Title: HSP82 (ATP-dependent molecular chaperone HSP82), Saccharomyces cerevisiae [P02829]

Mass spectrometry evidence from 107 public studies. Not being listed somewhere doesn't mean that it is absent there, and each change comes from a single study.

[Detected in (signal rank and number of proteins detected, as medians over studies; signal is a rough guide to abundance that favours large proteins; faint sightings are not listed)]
  meiotic cells; rank 220 of 2600 (1 study)
  yeast bread (Triticum aestivum with Saccharomyces cerevisiae); rank 160 of 1400 (1 study)
  cultured cells; rank 290 of 2800 (89 studies, middle half 170 to 410)
  colonies; rank 410 of 2500 (1 study)

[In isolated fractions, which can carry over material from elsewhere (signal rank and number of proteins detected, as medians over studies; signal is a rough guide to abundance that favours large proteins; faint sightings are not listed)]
  cultured cells, vacuoles; rank 34 of 1200 (2 studies, 32 to 37)
  cultured cells, cytosol; rank 310 of 2600 (1 study)
  cultured cells, soluble fraction; rank 380 of 2200 (4 studies, 230 to 590)
  cultured cells, nucleus; rank 480 of 3400 (2 studies, 89 to 870)
  cultured cells, mitochondria; rank 510 of 3300 (2 studies, 250 to 780)
  cultured cells, insoluble fraction; rank 550 of 3000 (2 studies, 520 to 590)
  cultured cells, chromatin; rank 690 of 4000 (1 study)
  cultured cells, 1,000 g pellet; rank 920 of 3900 (1 study)
  cultured cells, 12,000 g pellet; rank 950 of 3600 (1 study)
  cultured cells, 24,000 g pellet; rank 960 of 3400 (1 study)
  cultured cells, 3,000 g pellet; rank 1000 of 3900 (1 study)
  cultured cells, 6,000 g pellet; rank 1200 of 4000 (1 study)

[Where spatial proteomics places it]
  cytosol; yeast cells

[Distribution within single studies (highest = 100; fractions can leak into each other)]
  fractions of cultured cells: whole 100, ER membranes, Rtn1 immunoisolation 29, carbonate-washed membranes 27, crude membranes 21
  fractions of cultured cells: 100 kDa filter retentate 100, 50 kDa filter retentate 36, 30 kDa filter retentate 16
  fractions of cultured cells: cytosol 100, 3,000 g pellet 31, 1,000 g pellet 30, 6,000 g pellet 21, down to 78,000 g pellet 3

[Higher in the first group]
  stationary phase vs logarithmic phase, both in YPD medium — Saccharomyces cerevisiae cells — 4.2-fold (n=2)
  tunicamycin (4 h) vs untreated — wild-type Saccharomyces cerevisiae cells grown in SCD medium — 2.3-fold (n=4)
  tunicamycin (2 h) vs untreated — wild-type Saccharomyces cerevisiae cells grown in SCD medium — 1.5-fold (n=4)
  rpn4 deletion vs wild type, both untreated — wild-type Saccharomyces cerevisiae cells grown in SCD medium — 3.8-fold (n=4)
  37 °C for 30 min vs 25 °C — Saccharomyces cerevisiae cultures (total lysate) — 4.6-fold (n=3)
  42 °C for 30 min vs 25 °C — Saccharomyces cerevisiae cultures (total lysate) — 4.8-fold (n=3)
  37 °C for 30 min vs 25 °C — soluble fraction of Saccharomyces cerevisiae cultures — 5.5-fold (n=6)
  42 °C for 30 min vs 25 °C — soluble fraction of Saccharomyces cerevisiae cultures — 5.8-fold (n=6); this study has 3 more such comparisons
  heat stress 37 °C for 30 min vs 25 °C, both with bortezomib — Saccharomyces cerevisiae cells in culture, treated with bortezomib — 4.1-fold (n=3)
  heat stress 42 °C for 30 min vs 25 °C, both with bortezomib — Saccharomyces cerevisiae cells in culture, treated with bortezomib — 3.4-fold (n=3)
  42 °C for 60 min vs 25 °C, wild type — Saccharomyces cerevisiae cells — 11-fold (n=3)
  37 °C for 60 min vs 25 °C, wild type — Saccharomyces cerevisiae cells — 5.2-fold (n=3)
  42 °C for 60 min vs 25 °C, Hsf1-depleted Msn2/4-deleted cells — Saccharomyces cerevisiae cells — 1.6-fold (n=3)
  42 °C for 30 min vs 25 °C, control strain — Saccharomyces cerevisiae anchor-away strain cells — 5.3-fold (n=3)
  ubc4 deletion vs wild type — exponentially growing Saccharomyces cerevisiae W303 cells in YEPD medium at 25 °C — 1.7-fold (n=3)
  41°C for 4 h vs 25°C, in wild-type — Saccharomyces cerevisiae BY4741 cells grown in YPD — 11-fold (n=3)
  heat stress (39 C) vs unstressed — formaldehyde cross-linked total lysate (low-speed clarified) of Saccharomyces cerevisiae cells expressing Myc-tagged Tpk3 — 7.1-fold (n=3)
  heat stress (39 C) vs unstressed, supernatant fraction — high-speed sedimentation fractions of cross-linked lysate of Saccharomyces cerevisiae cells expressing Myc-tagged Tpk3 — 6.5-fold (n=3)
  desiccated and rehydrated soluble fraction vs total lysate — clarified lysate of Saccharomyces cerevisiae BY4742 cells from log-phase culture — 1.6-fold (n=3)
  8 mM DTT (2 h) vs untreated — whole-cell homogenate of Saccharomyces cerevisiae (strain SSY122) cells grown in SCD medium — 2.2-fold (n=3)
  2 ug/ml tunicamycin (3 h) vs untreated — whole-cell homogenate of Saccharomyces cerevisiae (strain SSY122) cells grown in SCD medium — 1.8-fold (n=3)
  PSD1 overexpression import stress vs no stress — whole-cell lysates of W303 yeast expressing V5-Pdr3 — 1.6-fold (n=3)
  prior heat shock vs no heat shock, 1 h glucose starvation — haploid Saccharomyces cerevisiae cells grown in SCD medium — 4.2-fold (n=4)
  prior heat shock vs no heat shock, 20 h glucose starvation — haploid Saccharomyces cerevisiae cells grown in SCD medium — 3.9-fold (n=4)
  prior heat shock vs no heat shock, 1 h glucose starvation with antimycin A — haploid Saccharomyces cerevisiae cells grown in SCD medium — 5.9-fold (n=4)
  prior heat shock vs no heat shock, 20 h glucose starvation with antimycin A — haploid Saccharomyces cerevisiae cells grown in SCD medium — 5.9-fold (n=4)
  37 °C vs 23 °C in wild type — mitochondria isolated from Saccharomyces cerevisiae YPH499 cells — 8.8-fold (n=4)

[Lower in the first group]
  Hsf1 depletion with Msn2/Msn4 deletion vs wild type, at 37 °C for 60 min — Saccharomyces cerevisiae cells — 4.2-fold (n=3)
  Hsf1 depletion with Msn2/Msn4 deletion vs wild type, at 42 °C for 60 min — Saccharomyces cerevisiae cells — 5.6-fold (n=3)
  Hsf1 depletion with Msn2/Msn4 deletion vs control strain, at 37 °C for 30 min — Saccharomyces cerevisiae anchor-away strain cells — 5.6-fold (n=3)
  Hsf1 depletion with Msn2/Msn4 deletion vs control strain, at 42 °C for 30 min — Saccharomyces cerevisiae anchor-away strain cells — 5.3-fold (n=3)

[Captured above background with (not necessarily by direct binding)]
  HA-PUB1 mutant N pull-down vs background control pull-down — anti-HA pull-downs from Saccharomyces cerevisiae cell lysates — 2.3-fold (n=5)
  GFP-Sgt1 pull-down vs GFP alone, at 30 °C — anti-GFP pull-downs from Saccharomyces cerevisiae cells expressing GFP or GFP-Sgt1 — 3.1-fold (n=4)
  GFP-Sgt1 pull-down vs GFP alone, after heat shock at 42 °C for 30 min — anti-GFP pull-downs from Saccharomyces cerevisiae cells expressing GFP or GFP-Sgt1 — 8.5-fold (n=4)
  Taf2-Flag pull-down vs untagged strain — anti-FLAG pull-downs from Saccharomyces cerevisiae cells — 2.8-fold (n=3)
  Pwp2-GFP pull-down vs GFP alone, both with b2-DHFR clogger induced — GFP-Trap pull-downs from baker's yeast cells — 2.2-fold (n=4)

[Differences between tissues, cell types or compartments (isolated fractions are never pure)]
  pellet vs supernatant fraction, unstressed — high-speed sedimentation fractions of cross-linked lysate of Saccharomyces cerevisiae cells expressing Myc-tagged Tpk3 — 12-fold lower (n=3)
  Elo3-isolated ER membranes vs whole cell lysate — Saccharomyces cerevisiae cells expressing Elo3 bait grown in SCD complete medium — 1.8-fold lower (n=3)
  Rtn1-isolated ER membranes vs whole cell lysate — Saccharomyces cerevisiae cells expressing Rtn1 bait grown in SCD complete medium — 1.7-fold lower (n=3)

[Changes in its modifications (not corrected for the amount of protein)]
  S422 phosphorylation (P02829): nitrogen starvation vs exponential growth, wild type — Saccharomyces cerevisiae wild-type cells grown in synthetic dextrose complete medium — 1.9-fold higher (n=6)